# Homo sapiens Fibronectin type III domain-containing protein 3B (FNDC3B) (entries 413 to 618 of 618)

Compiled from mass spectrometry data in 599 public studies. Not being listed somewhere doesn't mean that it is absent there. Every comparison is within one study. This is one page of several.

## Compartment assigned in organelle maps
  endoplasmic reticulum | MRC-5 cells, HFFF2 cells, fibroblasts, U2OS cells, HEK293 cells, SGBS adipocytes, THP-1 cells, CFBE41o- cells, A549 cells

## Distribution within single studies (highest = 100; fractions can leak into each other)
  thyroid cancer cells 100, central nervous system cancer cell lines 81, pleura cancer cell lines 72, upper aerodigestive tract cancer cell lines 72, down to haematopoietic and lymphoid cancer cell lines 19
  HBMEC/ciB cells crude membranes 100, hCMEC/D3 cells crude membranes 83, HBMEC/ciB cells plasma membrane 51, hCMEC/D3 cells plasma membrane 48
  BT-549 cells 100, HCC1937 cells 88, HCC1569 cells 88, HCC70 cells 76, down to MCF7 cells 29
  BT-20 cells 100, SUM149PT cells 89, HCC38 cells 82, CAL-51 cells 76, down to MCF7 cells 37
  MDA-MB-231 cells 100, BT-549 cells 86, HCC1937 cells 62, HCC2157 cells 58, down to MDA-MB-453 cells 39
  hepatic stellate cells 100, liver sinusoidal endothelial cells 36, hepatocytes 7, Kupffer cells 2
  foreskin fibroblasts 100, embryoid bodies 28, induced pluripotent stem cells 19
  foreskin fibroblasts 100, embryonic stem cells 41, embryoid bodies 38
  foreskin fibroblasts 100, embryoid bodies 42, embryonic stem cells 38
  U-937 cells 100, HL-60 cells 67, THP-1 cells 62, PLB-985 cells 43, down to UT-7 cells 7
  RPMI-7951 cells 100, G-361 cells 44, SH-4 cells 44, SK-MEL-3 cells 37, down to SK-MEL-1 cells 11
  TALL-104 cells 100, Kasumi-2 cells 84, MHH-CALL-3 cells 68, 697 cells 61, down to COG-LL-394h cells 8
  SU.86.86 cells 100, KYSE-270 cells 57, TT cells 12, COR-L24 cells 2
  PNT2 cells membranes 100, Caco-2 cells membranes 12
  iPSC-derived endothelial cells 100, HUVEC 49, induced pluripotent stem cells 6
  fractions of trophectoderm stem cells: nanovesicles 100, whole 40
  CAL-33 cells 100, SK-N-AS cells 66, HEK293T cells 10, Jurkat cells 9
  RPE1 cells 100, U2OS cells 39, HCT116 cells 20, HEK293T cells 9
  PLC/PRF/5 cells 100, Huh7 cells 85, SNU-387 cells 82, Hep3B cells 71, down to HuH-1 cells 19
  LPS141 cells 100, NCI-H2030 cells 81, A431 cells 66, NCI-H1975 cells 55, down to Jurkat cells 4
  HPAC cells 100, AsPC-1 cells 91, PANC-1 cells 56, SW1990 cells 51, down to MIA PaCa-2 cells 25
  HepG2 cells 100, A549 cells 83, GAMG cells 54, U2OS cells 43, down to K562 cells 4
  PLC/PRF/5 cells 100, Huh7 cells 86, SNU-387 cells 81, Hep3B cells 71, down to HuH-1 cells 19
  GIN28 cells 100, astrocytes 77, GIN31 cells 51, GIN8 cells 42
  NOMO-1 cells 100, MOLM-16 cells 40, K562 cells 18
  BT-549 cells 100, MDA-MB-231 cells 91, MCF10A cells 3
  fractions of HEK293T cells: REEP5-positive ER membrane vesicles 100, microsomes 14, whole 5
  fractions of MDA-MB-231 cells: small extracellular vesicles 100, blebbisomes 83, motile vesicles 58, large extracellular vesicles 24

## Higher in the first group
  BRAF-inhibitor-resistant A375R vs parental A375, both DMSO-treated, in BRAF-inhibitor-resistant human A375R melanoma cells selected with PLX4032 vs human A375 melanoma cells: 1.5x (n=4)
  doxycycline-induced EWSR1-FLI1 knockdown vs untreated, in human A673 Ewing sarcoma cells with doxycycline-inducible EWSR1-FLI1 shRNA: 1.6x (n=3)
  TGS1 knockdown vs control shRNA, in human acute myeloid leukaemia cells: 1.5x (n=3)
  EBV infection (14 days) vs uninfected, in primary B cells isolated from human peripheral blood and cultured: 3.2x (n=3)
  EBV infection (28 days) vs uninfected, in primary B cells isolated from human peripheral blood and cultured: 4.7x (n=3)
  triple-negative breast tumor vs matched adjacent non-tumor tissue, in surgically resected breast tissue from patients with triple-negative breast cancer: 2.4x (n=9)
  BT-549 triple-negative breast cancer cells vs non-tumorigenic MCF-10A cells, in human BT-549 breast cancer cells vs human MCF-10A breast epithelial cells: 20x (n=9)
  RS-35d (20 µM, 24 h) vs DMSO vehicle, in human BxPC-3 pancreatic ductal adenocarcinoma cells: 2.2x (n=3)
  TNFa-mix vs untreated, in human Caco-2 cells: 2.3x (n=6)
  ancestral SARS-CoV-2 (7 days) vs not infected, in human Calu-3 lung adenocarcinoma cells: 1.3x (n=3)
  alpha variant SARS-CoV-2 (7 days) vs not infected, in human Calu-3 lung adenocarcinoma cells: 1.4x (n=3)
  FBL knockdown vs scrambled control, 48 h, in cultured human cells: 1.3x (n=3)
  FBL knockdown vs scrambled control, 96 h, in cultured human cells: 1.5x (n=3)
  doxycycline-induced anti-PRSS35 shRNA vs anti-PRSS35 shRNA without doxycycline (DMSO), in extracellular matrix purified from cultured human dermal fibroblasts with inducible shRNA, treated with sorbitol: 1.5x (n=3)
  embryoid bodies vs iPSCs, in embryoid bodies differentiated from human hi12 iPSCs vs human hi12 induced pluripotent stem cells: 1.4x (n=3)
  doxycycline-induced EWSR1-FLI1 knockdown vs untreated, in human EW-1 Ewing sarcoma cells with doxycycline-inducible EWSR1-FLI1 shRNA: 1.7x (n=3)
  doxycycline-induced EWSR1-FLI1 knockdown vs untreated, in human EW-22 Ewing sarcoma cells with doxycycline-inducible EWSR1-FLI1 shRNA: 2.1x (n=3)
  PFN1 overexpression vs empty vector, in human NCI-H1299 lung adenocarcinoma cells: 2.4x (n=3)
  gefitinib-resistant HCC827/GR vs parental HCC827, in human HCC827 lung adenocarcinoma cells: 1.6x (n=3)
  TGFB1 (10 ng/mL, 48 h) vs untreated, in human HCCLM3 hepatocellular carcinoma cells: 1.7x (n=3)
  chronic heat stress 39 °C for 4 days vs 37 °C, Hsp90α knockout, in human HEK293T cells: 1.8x (n=3)
  chronic heat stress 39 °C for 4 days vs 37 °C, Hsp90β knockout, in human HEK293T cells: 1.6x (n=3)
  MG132 (from 2 h after infection) vs no MG132, in vaccinia virus infection at 12 h, in human HFFF-TERT fibroblasts: 1.4x (n=3)
  miR-940 overexpression vs control pre-miR transfection, in human HT-1080 fibrosarcoma cells: 1.6x (n=4)
  50 µM mitragynine (24 h) vs DMSO vehicle, in human HT-29 colorectal adenocarcinoma cells: 2.8x (n=5)
  poliovirus (3 h) vs mock, in polysomes isolated from human Huh7 cells: 7.9x (n=3)
  poliovirus (4 h) vs mock, in polysomes isolated from human Huh7 cells: 23x (n=3)
  induced hepatocytes vs iPSCs, both control, in induced hepatocytes differentiated from human iPSCs in culture vs human induced pluripotent stem cells: 1.7x (n=5)
  day 60 vs day 5 of maturation, cTnC D65A mutant, in human iPSC-derived cardiomyocytes: 2.9x (n=3)
  iPSC-derived endothelial cells (day 21) vs undifferentiated iPSCs, in human iPSC-derived endothelial cells vs human induced pluripotent stem cells: 18x (n=3)
  day 17 of differentiation vs day 0, in human induced pluripotent stem cells differentiated into keratinocytes in culture: 2.3x (n=5)
  day 4 of differentiation vs day 0 iPSCs, in human Ff-I01 iPSCs differentiated into hepatocyte-like cells in 2D culture: 3.6x (n=2)
  day 7 of differentiation vs day 0 iPSCs, in human Ff-I01 iPSCs differentiated into hepatocyte-like cells in 2D culture: 3.4x (n=3)
  day 9 of differentiation vs day 0 iPSCs, in human Ff-I01 iPSCs differentiated into hepatocyte-like cells in 2D culture: 2.7x (n=3)
  day 11 of differentiation vs day 0 iPSCs, in human Ff-I01 iPSCs differentiated into hepatocyte-like cells in 2D culture: 4x (n=3); this study has 3 more such comparisons
  chronic BRAF-inhibitor resistant vs parental, both DMSO-treated, in human K029A melanoma cells: 1.6x (n=3)
  CDS2 knockout vs control sgRNA, in human K562 leukemia cells: 1.6x (n=4)
  50 µM forskolin (24 h) vs ethanol solvent control, in human KGN granulosa tumor cells: 2.1x (n=3)
  hepatocellular carcinoma tumor vs adjacent non-tumor tissue, in liver tissue from patients with hepatocellular carcinoma: 3.1x (n=124)
  10 nM R1881 vs ethanol vehicle, in human LNCaP cells grown in charcoal-stripped serum medium: 1.5x (n=3)
  lung tumor vs normal tumor-adjacent tissue, in lung tissue of non-small cell lung cancer patients: 2.1x (n=25)
  CL1-5 cell line vs CL1-0 cell line, in membrane proteins from human lung adenocarcinoma cell lines: 2.1x (n=3)
  TGFb vs serum-free medium alone, in human LX2 hepatic stellate cells: 1.6x (n=3)
  TGF-β1 vs untreated, in human LX-2 hepatic stellate cell line lysates: 1.8x (n=6)
  TGF-β1 (10 days) vs untreated, in human MCF10A cells: 2.6x (n=2)
  palbociclib (7 days) vs DMSO, in serum-containing medium, in human MDA-MB-231 breast cancer cells: 1.9x (n=2)
  palbociclib (7 days) vs DMSO, serum-free medium for the last 24 h, in human MDA-MB-231 breast cancer cells: 1.6x (n=3)
  MDA-MB-231 triple-negative breast cancer cells vs non-tumorigenic MCF-10A cells, in human MDA-MB-231 breast cancer cells vs human MCF-10A breast epithelial cells: 18x (n=9)
  CPYPP (10 µM, 24 h) vs untreated, in human MDA-MB-435 cells: 2.6x (n=2)
  wild-type FLI1 overexpression vs empty vector, in human MEG-01 megakaryoblastic cells: 1.7x (n=4)
  doxycycline-induced EWSR1-FLI1 knockdown vs untreated, in human MHH-ES-1 Ewing sarcoma cells with doxycycline-inducible EWSR1-FLI1 shRNA: 2.5x (n=3)
  hydroxychloroquine vs water control, in human MIA PaCa-2 pancreatic cancer cells: quantified only in HCQ (n=3)
  TGF-beta (24 h) vs unstimulated, in human NCI-H1975 lung carcinoma cells: quantified only in H1975 TGF-beta (n=3)
  12 h after enzymatic dissociation vs undissociated monolayer, in human induced pluripotent stem cell-derived retinal pigment epithelium monolayers: 1.3x (n=3)
  10-fold excess cysteine vs complete medium (24 h), in human SKBR3 cells: 3.1x (n=3)
  500 nM decitabine vs untreated, in human SKOV3-IP1 ovarian cancer cells: 1.6x (n=3)
  hypoxia vs normoxia, both at pH 6.4, in human SW1222 colorectal cancer cells: 1.6x (n=3)
  Semliki Forest virus infection vs mock, in human THP-1 cells: quantified only in SFV infected (n=4)
  prostratin vs untreated, in human U1 promonocytic cells latently infected with HIV-1: 1.3x (n=3)
  CPSF6 knockdown vs non-silencing control, both at 37 °C, in human U-2 OS osteosarcoma cells: 1.5x (n=4)
  CPSF6 knockdown vs non-silencing control, both at 39 °C, in human U-2 OS osteosarcoma cells: 1.9x (n=4)
  TBXT-inhibiting DARPin D4 vs control DARPin E3_5, both with non-targeting sgRNA, in human UM-Chor1 chordoma cells expressing Cas9: 1.5x (n=3)
  1 nM R1881 for 28 h vs DMSO, in human VCaP prostate cancer cells after 2 days in hormone-deprived medium: 1.8x (n=3)

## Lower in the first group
  vemurafenib (24 h) vs untreated, in human A375 melanoma cells: 1.5x (n=3)
  PR8 wild-type influenza A virus infection vs mock, in human A549 cells: 1.6x (n=6)
  PR8 virus with NS1 F103/M106 infection vs mock, in human A549 cells: 1.8x (n=6)
  PRDX6 knockdown vs control siRNA, in human A549 lung carcinoma cells: quantified only in Control (n=3)
  tubercidin vs DMSO, SARS-CoV-2 infected, in human A549-ACE2 cells: 1.5x (n=4)
  SARS-CoV-2 infection (24 h) vs uninfected, in human A549-ACE2 cells: 1.4x (n=2)
  SARS-CoV-2 infection vs mock, in primary human brain astrocytes cultured from healthy cortical tissue: 1.3x (n=3)
  HIV-1 and SARS-CoV-2 co-infection vs mock, in primary human brain astrocytes cultured from healthy cortical tissue: 1.4x (n=3)
  SARS-CoV-2 infection (24 h) vs mock, in human Calu-3 cells: 1.5x (n=3)
  Torin vs DMSO, in cultured human cells (FamC set): 1.3x (n=4)
  conversion into adipocyte-like cells vs non-converted fibroblasts, in normal human dermal fibroblasts cultured in vitro: 1.9x (n=6)
  14 days of differentiation (PBS) vs undifferentiated, in human neural stem cells differentiated in culture for 14 days vs human neural stem cells in culture: 3.3x (n=3)
  30 days of differentiation vs undifferentiated stem cells, in human neocortex-derived neuroepithelial stem cell cultures: 5x (n=3)
  60 days of differentiation vs undifferentiated stem cells, in human neocortex-derived neuroepithelial stem cell cultures: 4.6x (n=3)
  90 days of differentiation vs undifferentiated stem cells, in human neocortex-derived neuroepithelial stem cell cultures: 9.8x (n=3)
  120 days of differentiation vs undifferentiated stem cells, in human neocortex-derived neuroepithelial stem cell cultures: 2.7x (n=2)
  rosiglitazone vs solvent control, in adipocytes differentiated in culture from stromal vascular fraction cells of human subcutaneous adipose tissue: 1.7x (n=7)
  indisulam (24 h) vs DMSO, in human HCT116 cells: 2.4x (n=6)
  BI03058451 (1 µM, 24 h) vs DMSO, in human HEK293 cells: 1.3x (n=3)
  hypoxia (1% O2, 1 week) vs normoxia (21% O2), in human HEK293 wild-type cells: 2x (n=3)
  abasic-modified miR-34a vs negative control siRNA, in human HEK293T cells: 1.3x (n=5)
  HCMV infection (72 h) vs mock, in ZAP knockout cells, in human HFF-1 foreskin fibroblasts: 1.6x (n=4)
  MVA infection (12 h) vs mock-infected, in human HFFF-TERT telomerase-immortalised foreskin fibroblasts: 1.8x (n=2)
  MVA infection (18 h) vs mock-infected, in human HFFF-TERT telomerase-immortalised foreskin fibroblasts: 2.1x (n=2)
  Torin2 (24 h) vs DMSO, in human HMC3 microglial cells: 1.8x (n=3)
  NCGC-6782 (1 µM, 24 h) vs DMSO, in human HT-1080 cells: 1.6x (n=4)
  Ngn2-induced neurons (18 days) vs hiPSCs, in human hiPSC-derived Ngn2-induced neurons vs human hiPSCs: 3x (n=2)
  day 2 vs day 0 of neuronal differentiation, in H9 human embryonic stem cells differentiating into induced neurons by NGN2 induction: 1.3x (n=2)
  day 6 vs day 0 of neuronal differentiation, in H9 human embryonic stem cells differentiating into induced neurons by NGN2 induction: 1.6x (n=2)
  day 8 vs day 0 of neuronal differentiation, in H9 human embryonic stem cells differentiating into induced neurons by NGN2 induction: 2.1x (n=2)
  day 10 vs day 0 of neuronal differentiation, in H9 human embryonic stem cells differentiating into induced neurons by NGN2 induction: 2.5x (n=2)
  day 12 vs day 0 of neuronal differentiation, in H9 human embryonic stem cells differentiating into induced neurons by NGN2 induction: 3.1x (n=2)
  day 7 of neuronal induction vs undifferentiated iPSCs, in human iPSC-derived cells carrying doxycycline-inducible NGN2, cultured feeder-free: 3.6x (n=3)
  day 14 of neuronal induction vs undifferentiated iPSCs, in human iPSC-derived cells carrying doxycycline-inducible NGN2, cultured feeder-free: 2.5x (n=3)
  iPSC 201B7 vs parental dermal fibroblasts, in human induced pluripotent stem cells 201B7 vs human dermal fibroblasts HDF1388 in culture: 6.5x (n=3)
  day 3 of neuronal differentiation vs undifferentiated iPSCs, in human KOLF2.1J iPSCs differentiated into neurons in culture: 1.8x (n=5)
  differentiation day 1 (24 h) vs proliferating myoblasts (day -1), in immortalized human KM155C25 skeletal muscle satellite cells: 1.7x (n=3)
  differentiation day 2 (48 h) vs proliferating myoblasts (day -1), in immortalized human KM155C25 skeletal muscle satellite cells: 1.3x (n=3)
  A-83-01 vs no inhibitor, both with TGFb, in human LX2 hepatic stellate cells: 1.6x (n=3)
  long-term estrogen deprivation vs parental regular medium, in human MCF7 breast cancer cells: 1.6x (n=3)
  actinomycin D (18 h) vs untreated, in human MDA-MB-231 breast cancer cells: 3.2x (n=5)
  day 2 vs day 0 of adipogenic induction, no inhibitor, in human mesenchymal stem cells during induced adipogenic differentiation: 1.5x (n=3)
  dexamethasone vs solvent control, in human MM1.S multiple myeloma cells: 2x (n=4)
  dexamethasone plus spironolactone 10 µM vs solvent control, in human MM1.S multiple myeloma cells: 1.8x (n=4)
  day 10 vs day 1 of differentiation, without IGF1, in primary human myotubes differentiated in culture from skeletal muscle myoblasts in serum-free medium: 1.5x (n=4)
  ALKAL2 with lorlatinib vs ALKAL2 alone, 24 h, in human NB1 neuroblastoma cells: 1.7x (n=2)
  wheldone (1 µM, 24 h) vs DMSO, in human OV231 ovarian cancer cells: 1.6x (n=3)
  wheldone (1 µM, 24 h) vs DMSO, in human OV81.2 ovarian cancer cells: 1.7x (n=3)
  P3H1 siRNA vs control siRNA, in human PANC-1 pancreatic cancer cells: 3.9x (n=3)
  5 uM brequinar (24 h) vs DMSO, in human PaTu-8988T pancreatic cancer cells: 1.7x (n=3)
  diclofenac (6 h) vs untreated, in primary human hepatocytes in culture: 1.5x (n=3)
  day 3 vs day 0 of neuronal induction, 3D culture, in human ReNcell neural stem cells differentiated into neurons: 1.5x (n=2)
  10 µM TBBPS vs DMSO (8 days), in in vitro differentiated human SGBS adipocytes: 1.6x (n=4)
  MZ1-resistant vs parental, in human SUM159 breast cancer cells: 1.9x (n=4)
  MVA infection (12 h) vs mock-infected (12 h), in PMA-differentiated human THP-1 macrophages: 1.5x (n=2)
  MVA infection with cytosine arabinoside (12 h) vs mock-infected (12 h), in PMA-differentiated human THP-1 macrophages: 1.5x (n=2)
  10 µM L41 (72 h) vs untreated, in human U251 glioblastoma cells: 1.6x (n=3)
  32 °C vs 37 °C in CPSF6 knockdown cells, in human U-2 OS osteosarcoma cells: 2.3x (n=4)
  H2O2 (60 min) vs untreated, in chromatin fraction of human U2OS cells: 1.8x (n=4)
  reconditioning with whole blood vs decellularized, in tissue-engineered human veins: 1.4x (n=15)

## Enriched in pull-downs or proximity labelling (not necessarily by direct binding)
  NCAP-GFP-His pull-down vs GFP-His alone, both untreated, in anti-His pull-downs from human A549 lung carcinoma cells transfected with GFP-His-tagged constructs: quantified only in NCAP, untreated (n=3)
  TMEM192-HA Lyso-IP of wild type cells vs cells without HA tag, in anti-HA Lyso-IP from human ARPE19 cells: 2.2x (n=4)
  RNA1.2 sense probe vs antisense probe, in lncRNA RAP-MS pull-downs from human foreskin fibroblasts lytically infected with HCMV Toledo: quantified only in RNA1.2 sense (n=2)
  RNA4.9 sense probe vs antisense probe, in lncRNA RAP-MS pull-downs from human foreskin fibroblasts lytically infected with HCMV Toledo: quantified only in RNA4.9 sense (n=2)
  RNA2.7 sense probe vs antisense probe, in lncRNA RAP-MS pull-downs from human foreskin fibroblasts lytically infected with HCMV Toledo: quantified only in RNA2.7 sense (n=2)
  V5-MOSPD2 pull-down vs untagged control pull-down, in anti-V5 nanobody pull-downs from Toxoplasma gondii ME49-infected human foreskin fibroblasts: quantified only in V5-MOSPD2 bait (n=2)
  SH-SZT2 pull-down (starved) vs SH-GFP pull-down, in anti-Strep pull-downs from human HEK293 Flp-In T-REx cells inducibly expressing SH-tagged bait: quantified only in SZT2 starved (n=6)
  wild-type TTP-APEX2 pull-down vs GFP-APEX2 pull-down, in streptavidin pull-downs of APEX2-labelled proteins from human HEK293 cells expressing APEX2-fused constructs: 2.9x (n=3)
  SFB-FAM134B pull-down vs SFB-empty pull-down, both with non-targeting siRNA, in pull-downs of SFB-tagged proteins from human HEK293T cells: quantified only in FAM134B NT (n=3)
  wild-type TTP-APEX2 pull-down vs GFP-APEX2 control, in streptavidin pull-downs of APEX2-labelled proteins from doxycycline-induced human HEK293T cells expressing APEX2 fusion constructs: 2.2x (n=3)
  BirA-KINDLIN3 vs wild type, both without added biotin, in streptavidin pull-downs from human NB4 promyelocytic leukemia cells differentiated with ATRA for 7 days: 2.2x (n=3)
  Flag-VHL pull-down vs control pull-down, in anti-FLAG pull-downs from human RCC4 cells: quantified only in Flag-VHL (n=3)
  OP-1 probe (10 µM) vs null probe (20 µM), in biotin-azide Neutravidin pull-downs of photo-crosslinked probe-labelled proteins from human SJSA-1 cells: quantified only in OP-1 probe (n=4)
  CDK11 pull-down vs rabbit IgG, DMSO-treated cells, in pull-downs from nuclear and chromatin lysates of human THP-1 cells: quantified only in CDK11 DMSO (n=3)
  CDK11 pull-down vs rabbit IgG, OTS964-treated cells, in pull-downs from nuclear and chromatin lysates of human THP-1 cells: quantified only in CDK11 OTS964 (n=3)
  G3BP1-APEX vs NES-APEX pull-down, both with DMSO and arsenate stress, in streptavidin pull-downs of APEX-biotinylated proteins from tetracycline-induced human U2OS cells under sodium arsenate stress: 2x (n=3)
  G3BP1-APEX vs NES-APEX pull-down, both with QUMA-1 and arsenate stress, in streptavidin pull-downs of APEX-biotinylated proteins from tetracycline-induced human U2OS cells under sodium arsenate stress: 2.3x (n=4)

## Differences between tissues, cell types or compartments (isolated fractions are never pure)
  cancer-associated fibroblasts vs cancer cell lines, in Homo sapiens: 4.5x higher (n=3)
  fibroblasts vs embryonic stem cells, in Homo sapiens: 2.6x higher (n=3)
  fibroblasts vs iPSCs, in Homo sapiens: 5.1x higher (n=3)
  foreskin fibroblasts vs H9 embryonic stem cells, in Homo sapiens: 2.4x higher (n=3)
  foreskin fibroblasts vs HS980 embryonic stem cells, in Homo sapiens: 2.6x higher (n=3)
  nuclear vs cytoplasmic fraction, mock-infected, in Homo sapiens foreskin fibroblasts: 2.7x lower (n=3)
  plasma membrane vs crude membrane in HBMEC/ciB cells, in Homo sapiens HBMEC/ciB cells: 2x lower (n=3)
  plasma membrane vs crude membrane in hCMEC/D3 cells, in Homo sapiens hCMEC/D3 cells: 1.8x lower (n=3)
  immortalized HCMEC/D3 cells vs primary HBMVEC, in Homo sapiens: 2x lower (n=3)
  microsomes vs cell lysate, in human HEK293T cells expressing cleavable epitope-tagged REEP5: 2.9x higher (n=3)
  hepatic stellate cells vs hepatocytes, in Homo sapiens: 14x higher (n=3)
  HUVECs vs iPSCs, in Homo sapiens: 8x higher (n=3)
  liver sinusoidal endothelial cells vs hepatocytes, in Homo sapiens: 3.5x higher (n=3)
  MoVes vs small EVs, in extracellular vesicles from human MDA-MB-231 breast cancer cells: 1.7x lower (n=3)
  fibroblast-like synoviocytes vs mesenchymal stromal cells, in Homo sapiens: 1.7x lower (n=5)

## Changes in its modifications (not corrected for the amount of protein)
  K193 acetylation (Q53EP0): HDAC3 knockout with catalytically inactive HDAC3 vs wild type, in human HAP1 cells: 1.9x higher (n=3)
  K440 acetylation (Q53EP0): HDAC3 knockout with catalytically inactive HDAC3 vs wild type, in human HAP1 cells: 1.5x higher (n=3)
  K536 acetylation (Q53EP0): HDAC3 knockout with catalytically inactive HDAC3 vs wild type, in human HAP1 cells: 1.7x higher (n=3)
  S208 phosphorylation (Q53EP0): HBSS starvation (1 h) vs fed DMEM, in human A549 cells: 1.5x lower (n=6)
  S208 phosphorylation (Q53EP0): RICTOR shRNA vs scrambled shRNA, both not irradiated, in human ACHN kidney cancer cells with RICTOR shRNA vs human ACHN kidney cancer cells with scrambled shRNA: 2.6x lower (n=4)
  S208 phosphorylation (Q53EP0): RICTOR shRNA vs scrambled shRNA, both after ionizing irradiation, in human ACHN kidney cancer cells with RICTOR shRNA vs human ACHN kidney cancer cells with scrambled shRNA: 2.6x lower (n=4)
  S208 phosphorylation (Q53EP0): hydrocortisone (2.75 µM, 48 h) vs vehicle, in human H1944 lung adenocarcinoma cells grown after hormone deprivation: 2.4x lower (n=3)
  S208 phosphorylation (Q53EP0): MRTX1257 (72 h) vs DMSO, in human NCI-H358 lung cancer cells: 2.1x higher (n=4)
  S208 phosphorylation (Q53EP0): cisplatin for 24 h vs untreated, V5-CT45 cells, in human OVCAR5 ovarian cancer cells: 1.9x lower (n=4)
  S208 phosphorylation (Q53EP0): USP7 inhibitor (2 h) vs untreated, in human retinal pigment epithelial cells: 1.4x lower (n=3)
  S208 phosphorylation (Q53EP0): USP7 inhibitor (4 h) vs untreated, in human retinal pigment epithelial cells: 1.5x lower (n=2)
  S208 phosphorylation (Q53EP0): okadaic acid vs untreated, in human retinal pigment epithelial cells: 1.4x lower (n=3)
  S208 phosphorylation (Q53EP0): DYRK1B-SFB overexpression (doxycycline, 36 h) vs DYRK1B control line, in human RPE1 epithelial cells: 1.5x higher (n=2)
  S208 phosphorylation (Q53EP0): DYRK1A(WT)-SFB overexpression vs parental, in human RPE-1 retinal pigment epithelial cells: 2.5x higher (n=4)
  S208 phosphorylation (Q53EP0): kinase-dead DYRK1A(K188R)-SFB vs wild-type DYRK1A-SFB overexpression, in human RPE-1 retinal pigment epithelial cells: 3.2x lower (n=4)
  S208 phosphorylation (Q53EP0): differentiated adipocytes (solvent) vs preadipocytes, in differentiated human SGBS adipocytes at day 12 vs human SGBS preadipocytes: quantified only in preadipocytes (n=4)
  S208 phosphorylation (Q53EP0): 10 µM L41 (72 h) vs untreated, in human U251 glioblastoma cells: 1.5x lower (n=4)
  S230 phosphorylation (Q53EP0): vvDD-IL2 vaccinia virus infection vs mock, in human PANC-1 pancreatic carcinoma cells: 1.8x higher (n=4)
  S238 phosphorylation (Q53EP0): kinase-dead DYRK1A(K188R)-SFB vs wild-type DYRK1A-SFB overexpression, in human RPE-1 retinal pigment epithelial cells: 1.6x lower (n=4)
  S260 phosphorylation (Q53EP0): USP7 inhibitor (2 h) vs untreated, in human retinal pigment epithelial cells: 1.3x higher (n=3)
  S260 phosphorylation (Q53EP0): USP7 inhibitor (4 h) vs untreated, in human retinal pigment epithelial cells: 1.9x higher (n=2)
  S260 phosphorylation (Q53EP0): okadaic acid vs untreated, in human retinal pigment epithelial cells: 2x higher (n=3)